**Streptomyces coelicolor Glycosyltransferase subfamily 4-like N-terminal domain-containing protein (SCO0383)**

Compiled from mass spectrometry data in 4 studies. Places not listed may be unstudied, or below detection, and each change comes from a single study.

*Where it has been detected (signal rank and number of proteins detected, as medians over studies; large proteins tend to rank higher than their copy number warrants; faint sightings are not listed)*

- cultured cells  #860 of 1900 (4 studies, 470 to 1200)

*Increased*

- strain 2H1A vs wild type [Streptomyces coelicolor colonies grown on SFM agar]: 2.5× (n=3)
- strain 8H1B vs wild type [Streptomyces coelicolor colonies grown on SFM agar]: 2.6× (n=3)
- strain 9H1B vs wild type [Streptomyces coelicolor colonies grown on SFM agar]: 2.5× (n=3)
- atrA overexpression vs empty vector, both in scbA deletion strain, 27 h [Streptomyces coelicolor A3(2) scbA deletion strains grown on solid 79NG medium]: 2× (n=3)